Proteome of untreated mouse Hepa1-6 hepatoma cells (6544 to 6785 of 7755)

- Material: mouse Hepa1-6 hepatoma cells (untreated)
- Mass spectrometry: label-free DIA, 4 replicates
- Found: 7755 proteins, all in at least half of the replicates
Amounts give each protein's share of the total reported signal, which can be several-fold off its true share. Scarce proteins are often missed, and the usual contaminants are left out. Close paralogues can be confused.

6544. Pbx1 [P41778] [2.2 ppm]
6545. Senp6 [Q6P7W0] [2.2 ppm]
6546. Trex1 [Q91XB0] [2.2 ppm]
6547. Csnk1g1 [Q8BTH8] [2.2 ppm]
6548. Card10 [P58660] [2.2 ppm]
6549. Secisbp2l [Q6A098] [2.2 ppm]
6550. Tbc1d2 [B1AVH7] [2.2 ppm]
6551. Dtx3 [Q80V91] [2.2 ppm]
6552. Gstm7 [Q80W21] [2.2 ppm]
6553. Ldlrad3 [A2AR95] [2.2 ppm]
6554. Rps6kc1 [Q8BLK9] [2.2 ppm]
6555. Plekho1 [Q9JIY0] [2.2 ppm]
6556. Lpl [P11152] [2.2 ppm]
6557. Enkd1 [Q7TSV9] [2.2 ppm]
6558. Idnk [Q8R0J8] [2.2 ppm]
6559. Tbp [P29037] [2.2 ppm]
6560. Pld2 [P97813] [2.2 ppm]
6561. Rnase4 [Q9JJH1] [2.2 ppm]
6562. Prkce [P16054] [2.2 ppm]
6563. Banp [Q8VBU8] [2.2 ppm]
6564. Nfix [P70257] [2.2 ppm]
6565. Steap1 [Q9CWR7] [2.2 ppm]
6566. Taf6l [Q8R2K4] [2.2 ppm]
6567. Jun [P05627] [2.2 ppm]
6568. Smim29 [Q8R043] [2.1 ppm]
6569. Setd2 [E9Q5F9] [2.1 ppm]
6570. Egr1 [P08046] [2.1 ppm]
6571. Hyal2 [O35632] [2.1 ppm]
6572. Vav2 [Q60992] [2.1 ppm]
6573. Tusc2 [Q9WVF8] [2.1 ppm]
6574. Farp2 [Q91VS8] [2.1 ppm]
6575. Alkbh1 [P0CB42] [2.1 ppm]
6576. Tpst2 [O88856] [2.1 ppm]
6577. Btg1 [P62325] [2.1 ppm]
6578. Fkbp14 [P59024] [2.1 ppm]
6579. Endod1 [Q8C522] [2.1 ppm]
6580. Stard3nl [Q9DCI3] [2.1 ppm]
6581. Frmd6 [Q8C0V9] [2.1 ppm]
6582. Cep41 [Q99NF3] [2.1 ppm]
6583. Ets1 [P27577] [2.1 ppm]
6584. Bcl2l2 [P70345] [2.1 ppm]
6585. Clk4 [O35493] [2.1 ppm]
6586. Serinc3 [Q9QZI9] [2.1 ppm]
6587. Tlk1 [Q8C0V0] [2.1 ppm]
6588. Lyrm7 [Q9DA03] [2.1 ppm]
6589. Prdm10 [Q3UTQ7] [2.1 ppm]
6590. Rilpl2 [Q99LE1] [2.1 ppm]
6591. Uncharacterized protein KIAA1143 homolog (Q8K039) [2.1 ppm]
6592. Peli1 [Q8C669] [2.1 ppm]
6593. Rbks [Q8R1Q9] [2.1 ppm]
6594. Man2c1 [Q91W89] [2.1 ppm]
6595. Ark2n [Q8BH50] [2.1 ppm]
6596. Gmfg [Q9ERL7] [2.1 ppm]
6597. Scaf1 [Q5U4C3] [2 ppm]
6598. Coil [Q5SU73] [2 ppm]
6599. Med7 [Q9CZB6] [2 ppm]
6600. Sephs2 [P97364] [2 ppm]
6601. Nrn1 [Q8CFV4] [2 ppm]
6602. Upp1 [P52624] [2 ppm]
6603. Zcchc2 [Q69ZB8] [2 ppm]
6604. Chml [Q9QZD5] [2 ppm]
6605. Cbx6 [Q9DBY5] [2 ppm]
6606. Prkd3 [Q8K1Y2] [2 ppm]
6607. Ankrd27 [Q3UMR0] [2 ppm]
6608. Saysd1 [Q8K190] [2 ppm]
6609. Uncharacterized protein C9orf85 homolog (Q9CQ90) [2 ppm]
6610. Iyd [Q9DCX8] [2 ppm]
6611. Flvcr2 [Q91X85] [2 ppm]
6612. Slc30a4 [O35149] [2 ppm]
6613. Myorg [Q69ZQ1] [2 ppm]
6614. Cln5 [Q3UMW8] [2 ppm]
6615. Ankrd49 [Q8VE42] [2 ppm]
6616. Cyp2c40 [P56657] [1.9 ppm]
6617. Numbl [O08919] [1.9 ppm]
6618. UPF0538 protein C2orf76 homolog (Q9CRW3) [1.9 ppm]
6619. Cnksr3 [Q8BMA3] [1.9 ppm]
6620. UPF0461 protein C5orf24 homolog (Q80X32) [1.9 ppm]
6621. Borcs6 [Q9D6W8] [1.9 ppm]
6622. Dym [Q8CHY3] [1.9 ppm]
6623. Cptp [Q8BS40] [1.9 ppm]
6624. Hhex [P43120] [1.9 ppm]
6625. Gbp7 [Q91Z40] [1.9 ppm]
6626. Scyl3 [Q9DBQ7] [1.9 ppm]
6627. Pex26 [Q8BGI5] [1.9 ppm]
6628. Wdr44 [Q6NVE8] [1.9 ppm]
6629. Mapkapk3 [Q3UMW7] [1.9 ppm]
6630. Mul1 [Q8VCM5] [1.9 ppm]
6631. Nrp1 [P97333] [1.9 ppm]
6632. Mdm2 [P23804] [1.9 ppm]
6633. Fbxo11 [Q7TPD1] [1.9 ppm]
6634. Itpk1 [Q8BYN3] [1.9 ppm]
6635. Sp3 [O70494] [1.9 ppm]
6636. Itgb5 [O70309] [1.8 ppm]
6637. Ca8 [P28651] [1.8 ppm]
6638. Tceanc2 [Q8R2M0] [1.8 ppm]
6639. Katnal1 [Q8K0T4] [1.8 ppm]
6640. Brpf1 [B2RRD7] [1.8 ppm]
6641. Col14a1 [Q80X19] [1.8 ppm]
6642. Tep1 [P97499] [1.8 ppm]
6643. Tmem161b [Q8C2L6] [1.8 ppm]
6644. Zcchc4 [Q8BKW4] [1.8 ppm]
6645. Ing3 [Q8VEK6] [1.8 ppm]
6646. Zfand2b [Q91X58] [1.8 ppm]
6647. Szt2 [A2A9C3] [1.8 ppm]
6648. Atp9a [O70228] [1.8 ppm]
6649. Ddit4 [Q9D3F7] [1.8 ppm]
6650. Sesn3 [Q9CYP7] [1.8 ppm]
6651. Rogdi [Q3TDK6] [1.8 ppm]
6652. Ttl [P38585] [1.8 ppm]
6653. Fem1c [Q8CEF1] [1.8 ppm]
6654. Cyth3 [O08967] [1.8 ppm]
6655. Rhox5 [P52651] [1.8 ppm]
6656. Creb3l2 [Q8BH52] [1.7 ppm]
6657. Lztr1 [Q9CQ33] [1.7 ppm]
6658. Pex7 [P97865] [1.7 ppm]
6659. Rgs16 [P97428] [1.7 ppm]
6660. Cdc42ep5 [Q9Z0X0] [1.7 ppm]
6661. Ess2 [O70279] [1.7 ppm]
6662. Tbc1d25 [A1A5B6] [1.7 ppm]
6663. Rnf216 [P58283] [1.7 ppm]
6664. Ing4 [Q8C0D7] [1.7 ppm]
6665. Cebpb [P28033] [1.7 ppm]
6666. Stx2 [Q00262] [1.7 ppm]
6667. Slc2a8 [Q9JIF3] [1.7 ppm]
6668. Lcor [Q6ZPI3] [1.7 ppm]
6669. Rbm41 [Q8JZV4] [1.7 ppm]
6670. Vmac [Q8BP01] [1.7 ppm]
6671. Atg9a [Q68FE2] [1.7 ppm]
6672. Rnf123 [Q5XPI3] [1.7 ppm]
6673. Nr2f6 [P43136] [1.7 ppm]
6674. Map4k2 [Q61161] [1.7 ppm]
6675. Stk17b [Q8BG48] [1.7 ppm]
6676. Serpinb5 [P70124] [1.7 ppm]
6677. Sirt1 [Q923E4] [1.7 ppm]
6678. Tnfrsf19 [Q9JLL3] [1.7 ppm]
6679. Fuca1 [Q99LJ1] [1.7 ppm]
6680. Prorp [Q8JZY4] [1.7 ppm]
6681. Brip1 [Q5SXJ3] [1.7 ppm]
6682. Sirt6 [P59941] [1.6 ppm]
6683. Taf4b [G5E8Z2] [1.6 ppm]
6684. Bmp1 [P98063] [1.6 ppm]
6685. Eif4ebp2 [P70445] [1.6 ppm]
6686. Zmat3 [O54836] [1.6 ppm]
6687. Esrra [O08580] [1.6 ppm]
6688. Pja2 [Q80U04] [1.6 ppm]
6689. Fcgrt [Q61559] [1.6 ppm]
6690. Rfwd3 [Q8CIK8] [1.6 ppm]
6691. Flywch1 [Q8CI03] [1.6 ppm]
6692. Rnf169 [E9Q7F2] [1.6 ppm]
6693. Traf3 [Q60803] [1.6 ppm]
6694. Pomk [Q3TUA9] [1.6 ppm]
6695. Stk26 [Q99JT2] [1.6 ppm]
6696. Pdss1 [Q33DR2] [1.6 ppm]
6697. Irf2 [P23906] [1.6 ppm]
6698. Gng10 [Q9CXP8] [1.6 ppm]
6699. Gmeb1 [Q9JL60] [1.6 ppm]
6700. Zfp36 [P22893] [1.6 ppm]
6701. Wdr83 [Q9DAJ4] [1.6 ppm]
6702. Znf143 [O70230] [1.6 ppm]
6703. Cenpq [Q9CPQ5] [1.6 ppm]
6704. Recql5 [Q8VID5] [1.6 ppm]
6705. Zfand2a [Q9JII7] [1.6 ppm]
6706. Resf1 [Q5DTW7] [1.6 ppm]
6707. B4galt6 [Q9WVK5] [1.6 ppm]
6708. Trim12a [Q99PQ1] [1.6 ppm]
6709. Ccnc [Q62447] [1.6 ppm]
6710. Tmem192 [Q9CXT7] [1.6 ppm]
6711. Ggt7 [Q99JP7] [1.6 ppm]
6712. Cdk8 [Q8R3L8] [1.6 ppm]
6713. Rcbtb2 [Q99LJ7] [1.6 ppm]
6714. Rrad [O88667] [1.6 ppm]
6715. Pex6 [Q99LC9] [1.6 ppm]
6716. Arl6ip4 [Q9JM93] [1.6 ppm]
6717. Ppp1r37 [Q8BKR5] [1.6 ppm]
6718. Gab1 [Q9QYY0] [1.6 ppm]
6719. Rabgap1l [A6H6A9] [1.6 ppm]
6720. Sowahb [Q8BZW2] [1.6 ppm]
6721. Prkar2b [P31324] [1.6 ppm]
6722. Cbfa2t2 [O70374] [1.6 ppm]
6723. Gorasp1 [Q91X51] [1.6 ppm]
6724. Sdsl [Q8R238] [1.5 ppm]
6725. Guf1 [Q8C3X4] [1.5 ppm]
6726. F8a1 [Q00558] [1.5 ppm]
6727. Mcm10 [Q0VBD2] [1.5 ppm]
6728. Wdr89 [Q9D0R9] [1.5 ppm]
6729. Ofd1 [Q80Z25] [1.5 ppm]
6730. Tada3 [Q8R0L9] [1.5 ppm]
6731. Man2a2 [Q8BRK9] [1.5 ppm]
6732. Fv1 [P70213] [1.5 ppm]
6733. Rabl3 [Q9D4V7] [1.5 ppm]
6734. Inpp4a [Q9EPW0] [1.5 ppm]
6735. Hsd3b7 [Q9EQC1] [1.5 ppm]
6736. Kansl1 [Q80TG1] [1.5 ppm]
6737. Plekha8 [Q80W71] [1.5 ppm]
6738. Edem1 [Q925U4] [1.5 ppm]
6739. Tmem147 [Q9CQG6] [1.5 ppm]
6740. Tmc8 [Q7TN58] [1.5 ppm]
6741. Tbc1d7 [Q9D0K0] [1.5 ppm]
6742. Cx3cl1 [O35188] [1.5 ppm]
6743. Med6 [Q921D4] [1.5 ppm]
6744. Onecut2 [Q6XBJ3] [1.5 ppm]
6745. Marchf7 [Q9WV66] [1.5 ppm]
6746. Oscp1 [Q8BHW2] [1.5 ppm]
6747. Trmt44 [Q9D2Q2] [1.5 ppm]
6748. Bri3bp [Q8BXV2] [1.5 ppm]
6749. Mef2a [Q60929] [1.5 ppm]
6750. Sult1c2 [Q9D939] [1.5 ppm]
6751. Dync2i1 [Q8C761] [1.5 ppm]
6752. Znf263 [Q8CF60] [1.5 ppm]
6753. Zkscan3 [Q91VW9] [1.5 ppm]
6754. Paxip1 [Q6NZQ4] [1.5 ppm]
6755. Asb7 [Q91ZU0] [1.5 ppm]
6756. Arid3a [Q62431] [1.5 ppm]
6757. Kat14 [Q8CID0] [1.5 ppm]
6758. Pstk [Q8BP74] [1.5 ppm]
6759. Stbd1 [Q8C7E7] [1.5 ppm]
6760. Slc9a6 [A1L3P4] [1.5 ppm]
6761. Pxdc1 [Q8JZU6] [1.5 ppm]
6762. Taf1c [Q6PDZ2] [1.5 ppm]
6763. Nhej1 [Q3KNJ2] [1.4 ppm]
6764. Cd1d1 [P11609] [1.4 ppm]
6765. Aldh6a1 [Q9EQ20] [1.4 ppm]
6766. Ncs1 [Q8BNY6] [1.4 ppm]
6767. Dgcr2 [P98154] [1.4 ppm]
6768. Ophn1 [Q99J31] [1.4 ppm]
6769. Ikbke [Q9R0T8] [1.4 ppm]
6770. Snx11 [Q91WL6] [1.4 ppm]
6771. Smpd1 [Q04519] [1.4 ppm]
6772. Pomt2 [Q8BGQ4] [1.4 ppm]
6773. Phkg2 [Q9DB30] [1.4 ppm]
6774. Glutaredoxin-like protein C5orf63 homolog (Q9CWB7) [1.4 ppm]
6775. Trnau1ap [Q80VC6] [1.4 ppm]
6776. Gba2 [Q69ZF3] [1.4 ppm]
6777. Dnajb14 [Q149L6] [1.4 ppm]
6778. Aff1 [O88573] [1.4 ppm]
6779. Becn1 [O88597] [1.4 ppm]
6780. Elk3 [P41971] [1.4 ppm]
6781. Mcph1 [Q7TT79] [1.4 ppm]
6782. Nlrx1 [Q3TL44] [1.4 ppm]
6783. Slc38a10 [Q5I012] [1.4 ppm]
6784. Cenpb [P27790] [1.4 ppm]
6785. Spry1 [Q9QXV9] [1.4 ppm]